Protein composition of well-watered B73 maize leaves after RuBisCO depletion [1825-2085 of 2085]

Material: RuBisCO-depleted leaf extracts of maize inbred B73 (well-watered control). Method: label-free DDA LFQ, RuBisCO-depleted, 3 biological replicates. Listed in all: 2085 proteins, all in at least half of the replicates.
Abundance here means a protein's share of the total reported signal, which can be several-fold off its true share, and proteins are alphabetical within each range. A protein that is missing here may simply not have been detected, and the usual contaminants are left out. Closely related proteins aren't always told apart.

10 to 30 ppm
id,accession,name
A0A1D6G970,A0A1D6G970,Protein kinase family protein with ARM repeat domain
A0A1D6GBB9,A0A1D6GBB9,SGS domain-containing protein
A0A1D6HN35,A0A1D6HN35,Protein TSS
A0A1D6IRG9,A0A1D6IRG9,Trigger factor-like protein TIG Chloroplastic
A0A1D6IZ84,A0A1D6IZ84,Regulator of Vps4 activity in the MVB pathway protein
A0A1D6JNT8,A0A1D6JNT8,Proteasome subunit alpha type
A0A1D6JYN5,A0A1D6JYN5,Protein MODIFIER OF SNC1 11
A0A1D6K1W7,A0A1D6K1W7,ABC transporter E family member 2
A0A1D6K835,A0A1D6K835,Branched-chain-amino-acid aminotransferase
A0A1D6KIN3,A0A1D6KIN3,PfkB-like carbohydrate kinase family protein
A0A1D6KZM6,A0A1D6KZM6,Uncharacterized protein
A0A1D6M5T3,A0A1D6M5T3,Peptidylprolyl isomerase
A0A1D6MV35,A0A1D6MV35,Plasma membrane ATPase
A0A1D6N876,A0A1D6N876,Protein FATTY ACID EXPORT 3 chloroplastic
A0A1D6P305,A0A1D6P305,Uncharacterized protein
A0A1D6PI59,A0A1D6PI59,ADP-ribosylation factor-like A1C
A0A1D6PLA7,A0A1D6PLA7,AP-2 complex subunit alpha
A0A1D6PM85,A0A1D6PM85,p-loop containing nucleoside triphosphate hydrolase superfamily protein
A0A1D6Q2K2,A0A1D6Q2K2,TUDOR-SN protein 1
A0A1D6QAM8,A0A1D6QAM8,Protein BTR1
aoc,Q6RW09,Allene oxide cyclase
B4F8K3,B4F8K3,Naringenin2-oxoglutarate 3-dioxygenase
B4FHM5,B4FHM5,60S ribosomal protein L37a
B4FI05,B4FI05,"Ferredoxin--NADP reductase, chloroplastic"
B4FJ34,B4FJ34,DUF538 family protein
B4FK96,B4FK96,Vacuolar protein sorting-associated protein 24 homolog 1
B4FRU4,B4FRU4,26S proteasome non-ATPase regulatory subunit 4-like protein
B4FSA7,B4FSA7,"ADP,ATP carrier protein"
B4FSZ7,B4FSZ7,Putative mitochondrial-processing peptidase subunit alpha-2 chloroplastic/mitochondrial
B4FT82,B4FT82,26S proteasome non-ATPase regulatory subunit 7 homolog A
B4FTF3,B4FTF3,BURP domain protein RD22
B4FY98,B4FY98,Arogenate dehydrogenase 1 chloroplastic
B6SL60,B6SL60,Thioredoxin
B6SSB6,B6SSB6,Eukaryotic translation initiation factor 3 subunit I
B6TKC8,B6TKC8,Gibberellin receptor GID1L2
B6TKI9,B6TKI9,Protein RAE1
B6TNU0,B6TNU0,Eukaryotic translation initiation factor 2 gamma subunit
B8A134,B8A134,RNA-binding (RRM/RBD/RNP motifs) family protein
Bx8,Q8W2B7,DIMBOA UDP-glucosyltransferase BX8
C0P5P9,C0P5P9,Glycylpeptide N-tetradecanoyltransferase
C0P7J5,C0P7J5,Acyl-coenzyme A oxidase
C0PFX0,C0PFX0,Glucose-6-phosphate 1-dehydrogenase
C0PLN9,C0PLN9,D-3-phosphoglycerate dehydrogenase
C4IYC2,C4IYC2,U6 snRNA-associated Sm-like protein LSm4
C4JAC1,C4JAC1,Mannose-1-phosphate guanylyltransferase 1
cl2-2,Q84TL6,Legumin-like protein
gols3,Q7XYY1,Hexosyltransferase
IN2-2,P49249,IN2-2 protein
K7UQT7,K7UQT7,Putative elongation factor 1-gamma 2
K7UTZ2,K7UTZ2,Spliceosome RNA helicase BAT1 isoform 1
K7WFK7,K7WFK7,LisH and RanBPM domains containing protein
LOC100192029,B4FB19,"Glucan endo-1,3-beta-glucosidase 5"
LOC100192719,B4FCE3,Sm-like protein LSM6A
LOC100194156,B4FHM8,Protein FAM136A
LOC100272649,B6TE04,Purple acid phosphatase
LOC100273126,B4FT32,Diaminopimelate decarboxylase 2 chloroplastic
LOC100273136,B4FT53,Serpin-Z1
LOC100273173,A0A1D6GKM3,Glucan endo-13-beta-glucosidase 7
LOC100273420,B4FVE3,Farnesyl diphosphate synthase3
LOC100276151,B6T5U0,F1F0-ATPase inhibitor protein
LOC100276678,B6TGD4,F1F0-ATPase inhibitor protein
LOC100279846,A0A1D6MVN6,Glycosyltransferase
LOC100283442,B6TIF7,"Glucan endo-1,3-beta-glucosidase A6"
LOC100284799,B6TXK4,Acetolactate synthase/ amino acid binding protein
LOC100383470,C0PG78,Monocopper oxidase-like protein SKU5
LOC100502438,A0A1D6MS65,Alpha/beta-Hydrolases superfamily protein
LOC103651417,A0A1D6NHF8,Protein trichome birefringence-like 39
LOC541837,Q9FQB5,Glutathione S-transferase GST 24
PIP2-2,Q9ATM8,Aquaporin PIP2-2
PSA3,B4FSG1,"Photosystem I assembly factor PSA3, chloroplastic"
rpl23-A,P09387,Large ribosomal subunit protein uL23cz/uL23cy
YPTM2,Q05737,GTP-binding protein YPTM2
ZEAMMB73_Zm00001d003712,A0A1D6EB22,Abscisic acid stress ripening3
ZEAMMB73_Zm00001d005454,A0A1D6EN25,rRNA N-glycosidase
ZEAMMB73_Zm00001d006311,A0A1D6EUR3,Nicotinate-nucleotide pyrophosphorylase [carboxylating] chloroplastic
ZEAMMB73_Zm00001d006929,C0P9V5,Xylulose kinase-2
ZEAMMB73_Zm00001d007865,A0A1D6F9C8,CSC1-like protein ERD4
ZEAMMB73_Zm00001d008432,A0A1D6FCW7,Putative acetyl-CoA acetyltransferase cytosolic 2
ZEAMMB73_Zm00001d008573,K7UU06,"Calmodulin protein 2, touch-induced"
ZEAMMB73_Zm00001d009978,K7VET8,Mitochondrial fission 1 protein
ZEAMMB73_Zm00001d010451,A0A1D6FR26,GDSL esterase/lipase
ZEAMMB73_Zm00001d012088,K7VA33,Uncharacterized protein
ZEAMMB73_Zm00001d012667,K7V4K2,Putative serine peptidase S28 family protein
ZEAMMB73_Zm00001d012982,A0A1D6GEP2,NAD(P)-binding Rossmann-fold superfamily protein
ZEAMMB73_Zm00001d013390,A0A1D6GIR2,"Glucan endo-1,3-beta-glucosidase 7"
ZEAMMB73_Zm00001d015426,A0A1D6H1R5,V-type proton ATPase catalytic subunit A
ZEAMMB73_Zm00001d017656,A0A1D6HG91,Putative pigment biosynthesis protein
ZEAMMB73_Zm00001d018030,A0A1D6HK97,Photosynthetic NDH subunit of subcomplex B 4 chloroplastic
ZEAMMB73_Zm00001d018610,A0A1D6HQM4,Uncharacterized protein
ZEAMMB73_Zm00001d018734,A0A1D6HRU2,Pathogenesis-related protein 1
ZEAMMB73_Zm00001d019217,A0A1D6HW78,ABC2 homolog 13
ZEAMMB73_Zm00001d019629,A0A1D6HZB8,Alkyl transferase
ZEAMMB73_Zm00001d020032,A0A1D6I1P1,Putative carboxylesterase 15
ZEAMMB73_Zm00001d020603,A0A1D6I540,Eukaryotic initiation factor 4F subunit p150 isoform 1
ZEAMMB73_Zm00001d020780,Q9FQA3,Glutathione transferase GST 23
ZEAMMB73_Zm00001d021730,A0A1D6IEQ6,USP family protein
ZEAMMB73_Zm00001d023243,C0P8I4,2-isopropylmalate synthase 1 chloroplastic
ZEAMMB73_Zm00001d023344,B6SJ07,Non-specific lipid-transfer protein
ZEAMMB73_Zm00001d024908,B4FTQ1,Arginase 1 mitochondrial
ZEAMMB73_Zm00001d024913,A0A1D6J2Q2,Pectin methylesterase inhibitor 1
ZEAMMB73_Zm00001d031657,A0A1D6KKC7,Purple acid phosphatase
ZEAMMB73_Zm00001d033554,B6UHS0,Succinate dehydrogenase12
ZEAMMB73_Zm00001d033745,A0A1D6L1Y6,Putative inactive receptor kinase
ZEAMMB73_Zm00001d034514,A0A1D6L886,Germin-like protein subfamily T member 1
ZEAMMB73_Zm00001d035400,A0A1D6LGA0,Cysteine-rich receptor-like protein kinase 10
ZEAMMB73_Zm00001d036091,A0A1D6LKP7,Root cap protein1
ZEAMMB73_Zm00001d036255,A0A1D6LLE3,Uncharacterized protein
ZEAMMB73_Zm00001d037808,A0A1D6M0K5,GOLD domain-containing protein
ZEAMMB73_Zm00001d038085,A0A1D6M325,Protein RETICULATA-RELATED 4 chloroplastic
ZEAMMB73_Zm00001d043201,A0A1D6N9I1,Ycf3 intracting protein homolog1
ZEAMMB73_Zm00001d045845,K7V8K5,Peroxidase
ZEAMMB73_Zm00001d047768,A0A1D6PDB1,FKBP-type peptidyl-prolyl cis-trans isomerase
ZEAMMB73_Zm00001d048616,A0A1D6PN30,Vacuolar protein sorting-associated protein 2 homolog 1
ZEAMMB73_Zm00001d048925,K7TZ17,Glycosyltransferase
ZEAMMB73_Zm00001d050610,A0A1D6Q2M2,Nuclear transport factor 2 (NTF2) family protein with RNA binding (RRM-RBD-RNP motifs) domain
ZEAMMB73_Zm00001d051062,K7UWX4,GrpE protein homolog
ZEAMMB73_Zm00001d052873,A0A1D6QKL9,SWIB complex BAF60b domain-containing protein
ZEAMMB73_Zm00001d053094,A0A1D6QM47,Purple acid phosphatase 3
ZEAMMB73_Zm00001d053288,B4FV00,Fasciclin-like arabinogalactan protein 6

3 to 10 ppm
id,accession,protein name
A0A1D6DYR7,A0A1D6DYR7,Autophagy-related protein
A0A1D6EJ56,A0A1D6EJ56,Ubiquitin-activating enzyme E1 2
A0A1D6FA60,A0A1D6FA60,Phosphatidylinositol 345-trisphosphate 3-phosphatase and protein-tyrosine-phosphatase PTEN2A
A0A1D6GCV7,A0A1D6GCV7,Protein EXPORTIN 1A
A0A1D6GH60,A0A1D6GH60,Glycosyl hydrolase family protein
A0A1D6GTY3,A0A1D6GTY3,Bifunctional inhibitor/lipid-transfer protein/seed storage 2S albumin superfamily protein
A0A1D6GWZ8,A0A1D6GWZ8,Sucrose synthase
A0A1D6H6Y2,A0A1D6H6Y2,Putative elongation factor 1-gamma 2
A0A1D6J6W2,A0A1D6J6W2,Ubiquitin interaction motif-containing protein
A0A1D6JNY6,A0A1D6JNY6,4-coumarate--CoA ligase-like 7
A0A1D6JXC8,A0A1D6JXC8,SH3 domain-containing protein
A0A1D6K7N5,A0A1D6K7N5,Hexose transporter
A0A1D6K902,A0A1D6K902,Pyruvate kinase
A0A1D6LWQ3,A0A1D6LWQ3,Ketose-bisphosphate aldolase class-II family protein
A0A1D6MFW6,A0A1D6MFW6,DJ-1/PfpI domain-containing protein
A0A1D6MLT1,A0A1D6MLT1,Cytochrome P450 family 77 protein
A0A1D6MM83,A0A1D6MM83,Bowman-Birk type trypsin inhibitor
A0A1D6MTX5,A0A1D6MTX5,ABC transporter F family member 1
A0A1D6N1H4,A0A1D6N1H4,Pyrroline-5-carboxylate reductase
A0A1D6NJS8,A0A1D6NJS8,Tetratricopeptide repeat (TPR)-containing protein
A0A1D6NM32,A0A1D6NM32,Adaptin ear-binding coat-associated protein 1 NECAP-1
A0A1D6NX20,A0A1D6NX20,Sec14p-like phosphatidylinositol transfer family protein
A0A1D6PJF0,A0A1D6PJF0,Calcium-binding EF hand family protein
A0A1D6QT46,A0A1D6QT46,26S proteasome non-ATPase regulatory subunit 2 homolog A
B4F8D0,B4F8D0,Deoxyhypusine hydroxylase
B4FB35,B4FB35,Translation machinery-associated protein 22
B4FBF6,B4FBF6,Mitochondrial dicarboxylate/tricarboxylate transporter DTC
B4FDY6,B4FDY6,Proteasome subunit alpha type
B4FH16,B4FH16,30S ribosomal protein 3 chloroplastic
B4FI21,B4FI21,ARM repeat superfamily protein
B4FLK4,B4FLK4,Protein SUPPRESSOR OF FRI 4
B4FPP1,B4FPP1,Thioredoxin family Trp26
B4FR51,B4FR51,At4g15545-like C-terminal domain-containing protein
B4FS49,B4FS49,T-complex protein 1 subunit epsilon
B4FTM3,B4FTM3,(DL)-glycerol-3-phosphatase 2
B4FUZ5,B4FUZ5,30S ribosomal protein S1
B4G038,B4G038,Homoserine dehydrogenase
B6SGQ1,B6SGQ1,Serine/threonine protein phosphatase 2A regulatory subunit
B6SLN4,B6SLN4,Uncharacterized protein
B6SSU0,B6SSU0,NADP-dependent oxidoreductase P2
B6T3U2,B6T3U2,CUE domain containing protein
B6TLY3,B6TLY3,ATP-dependent RNA helicase dhh1
C0HI50,C0HI50,Ubiquitin carboxyl-terminal hydrolase
C0P4Q2,C0P4Q2,Aldehyde dehydrogenase3
C0P567,C0P567,Pyrophosphate--fructose 6-phosphate 1-phosphotransferase subunit beta
C0P9S2,C0P9S2,Heterogeneous nuclear ribonucleoprotein 1
C0PAK6,C0PAK6,Nuclear pore complex protein NUP62
C0PGI4,C0PGI4,ARM repeat superfamily protein
C0PHH5,C0PHH5,Dihydrolipoyl dehydrogenase
C4J411,C4J411,Imidazole glycerol phosphate synthase hisHF
CYN,B6TTW1,Cyanate hydratase
CYP71C1,Q43250,3-hydroxyindolin-2-one monooxygenase
GLSF,P23225,"Ferredoxin-dependent glutamate synthase, chloroplastic"
GRF10,A5HEG9,GRF-interacting factor 10
HMGd1,O04418,HMG transcription factor
ITPK1,Q84Y01,Inositol-tetrakisphosphate 1-kinase 1
K7UUB3,K7UUB3,Plasma membrane ATPase
K7W435,K7W435,Jacalin-related lectin 3
LIP,P49081,"Malate synthase, glyoxysomal"
LOC100191584,B4F9C6,Xyloglucan endotransglucosylase/hydrolase
LOC100191877,B4FAI1,N-acetyl-gamma-glutamyl-phosphate reductase
LOC100192110,B4FBD6,Ribonuclease 1
LOC100192878,B6SJ08,60S ribosomal protein L18-3
LOC100192936,B4FD65,"Delta3,5-delta2,4-dienoyl-CoA isomerase"
LOC100193337,B4FEN4,Syntaxin-51
LOC100272560,B4FPA3,HXXXD-type acyl-transferase family protein
LOC100273206,B4FTK0,Early nodulin-like protein 9
LOC100273384,B4FV56,Osmotin-like protein OSM34
LOC100273498,A0A1D6N6F5,Omega-hydroxypalmitate O-feruloyl transferase
LOC100274282,B4FBN5,MGDG synthase type A
LOC100274456,A0A1D6MV21,HIPL1 protein
LOC100277773,B6TZS3,Uncharacterized protein
LOC100279575,K7UQ82,Peroxidase
LOC100280268,B6SSJ8,SEC1 family transport protein SLY1
LOC100280893,B6SNZ1,Chemocyanin
LOC100281623,K7TUM3,SPR1
LOC100283234,A0A1D6JX93,Peroxisomal nicotinamide adenine dinucleotide carrier
LOC100283455,B6TIJ1,Mu-crystallin
LOC100284586,B6TVC7,Ferredoxin
LOC100284877,B6TV98,Cysteine proteinases superfamily protein
LOC100284908,A0A1D6EZQ9,C2 domain containing protein
LOC100285763,B6U9D5,Glutathione S-transferase T1
LOC100286323,B6UHR7,"Acetyltransferase, GNAT family protein"
LOC103504713,C0P944,NAD(P)-binding Rossmann-fold superfamily protein
LOC103632020,A0A1D6HTM3,ABC transporter F family member 4
LOC103640914,K7TFI4,NAD(P)H-quinone oxidoreductase subunit U chloroplastic
LOC103646447,A0A1D6EAQ6,Subtilisin-like protease SBT1.9
LOC103651272,A0A1D6NE81,Phospholipase A1-IIdelta
LOC541643,C0PHG6,Dicarboxylic acid transporter1
ndhF,P46620,"NAD(P)H-quinone oxidoreductase subunit 5, chloroplastic"
ndhI,P46722,"NAD(P)H-quinone oxidoreductase subunit I, chloroplastic"
NFY2,P25209,Nuclear transcription factor Y subunit B
P19951,P19951,Small ribosomal subunit protein uS11y
PFP-ALPHA,B7ZYR6,Pyrophosphate--fructose 6-phosphate 1-phosphotransferase subunit alpha
Sal1,Q84LS4,Superal1
sm2,A0A1D6EWJ3,Glycosyltransferase
ZEAMMB73_Zm00001d001995,A0A1D6DVG1,p-loop containing nucleoside triphosphate hydrolase superfamily protein
ZEAMMB73_Zm00001d003512,A0A1D6E9L1,"Zeaxanthin epoxidase, chloroplastic"
ZEAMMB73_Zm00001d003590,A0A1D6E9W8,Protein phosphatase methylesterase 1
ZEAMMB73_Zm00001d003663,A0A1D6EAQ0,GrpE protein homolog
ZEAMMB73_Zm00001d005090,A0A1D6EJ84,Clathrin heavy chain
ZEAMMB73_Zm00001d005932,A0A1D6ERL8,Aldose reductase
ZEAMMB73_Zm00001d008628,A0A1D6FEB9,Gamma-glutamyltranspeptidase 3
ZEAMMB73_Zm00001d009987,K7VEU4,Ubiquinone biosynthesis protein ubiB
ZEAMMB73_Zm00001d010500,A0A1D6FRI4,ERBB-3 BINDING PROTEIN 1
ZEAMMB73_Zm00001d013319,C0P6G1,Endoglucanase
ZEAMMB73_Zm00001d014037,A0A1D6GPL5,Serine/threonine protein phosphatase 2A regulatory subunit Balpha
ZEAMMB73_Zm00001d014325,B4FAC9,Calcium-binding EF-hand family protein
ZEAMMB73_Zm00001d015061,B4FUX6,Eukaryotic translation initiation factor 3 subunit J
ZEAMMB73_Zm00001d018135,A0A1D6HL18,ER6 protein
ZEAMMB73_Zm00001d018529,C0PHK8,DUF6817 domain-containing protein
ZEAMMB73_Zm00001d018619,A0A1D6HQQ8,Peroxidase
ZEAMMB73_Zm00001d018965,A0A1D6HTN8,Xylanase inhibitor protein 1
ZEAMMB73_Zm00001d018966,A0A1D6HTN9,Acidic endochitinase
ZEAMMB73_Zm00001d028038,A0A1D6JRH8,Methionine--tRNA ligase chloroplastic/mitochondrial
ZEAMMB73_Zm00001d032608,A0A1D6KS92,Alpha-galactosidase
ZEAMMB73_Zm00001d034023,A0A1D6L4K3,Inosine-5-monophosphate dehydrogenase
ZEAMMB73_Zm00001d035637,B6T8F6,Mitochondrial ATP synthase 6 kDa subunit
ZEAMMB73_Zm00001d038616,A0A1D6M7K3,ER6 protein
ZEAMMB73_Zm00001d038894,A0A1D6MBR0,Serine/threonine-protein kinase STN7 chloroplastic
ZEAMMB73_Zm00001d038955,A0A1D6MC13,Dynamin-related protein 1A
ZEAMMB73_Zm00001d039104,A0A1D6MDK3,Protein CHUP1 chloroplastic
ZEAMMB73_Zm00001d041179,A0A1D6MUR8,Outer envelope pore protein 37 chloroplastic
ZEAMMB73_Zm00001d042569,A0A1D6N584,Signal recognition particle subunit SRP72
ZEAMMB73_Zm00001d042654,A0A1D6N5T3,Beta-galactosidase
ZEAMMB73_Zm00001d044880,A0A1D6NS07,GLABRA2 expression modulator
ZEAMMB73_Zm00001d045604,A0A1D6NXM4,Glycine--tRNA ligase chloroplastic/mitochondrial 2
ZEAMMB73_Zm00001d047455,K7WDF1,Alpha-N-acetylglucosaminidase
ZEAMMB73_Zm00001d047793,A0A1D6PDH1,ADP-ribosylation factor GTPase-activating protein AGD7
ZEAMMB73_Zm00001d048422,B4FWG2,Photosynthetic NDH subunit of subcomplex B 2 chloroplastic
ZEAMMB73_Zm00001d049359,A0A1D6PTZ2,O-Glycosyl hydrolase family 17 protein
ZEAMMB73_Zm00001d049407,B7ZZ57,Polyphenol oxidase chloroplastic
ZEAMMB73_Zm00001d049789,A0A1D6PY63,Auxin-responsive family protein
ZEAMMB73_Zm00001d050526,A0A1D6Q235,Importin beta-like SAD2
ZEAMMB73_Zm00001d052458,K7V294,Putative calcium-binding protein CML50
ZEAMMB73_Zm00001d052928,A0A1D6QKX8,Protein WVD2-like 4

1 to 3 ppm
gene,accession,description
LOC100285725,K7TFB6,ABA-responsive protein
LOC107403162,A0A1D6JKW8,Nonspecific lipid-transfer protein
ndhA,P25706,"NAD(P)H-quinone oxidoreductase subunit 1, chloroplastic"
Orphan313,B4FY37,Orphans transcription factor
ZEAMMB73_Zm00001d013551,C4J5G4,Glycine-rich protein
ZEAMMB73_Zm00001d021741,A0A1D6IEW7,Eukaryotic translation initiation factor 4G